NCU00549 Glutathione transferase omega-1 in Neurospora crassa

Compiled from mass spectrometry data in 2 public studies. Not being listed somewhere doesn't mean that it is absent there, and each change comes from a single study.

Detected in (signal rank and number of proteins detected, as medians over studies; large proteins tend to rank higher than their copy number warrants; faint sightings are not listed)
conidia	#860 of 3600 (1 study)
mycelium	#870 of 3600 (1 study)
cultured cells	#1300 of 3600 (1 study)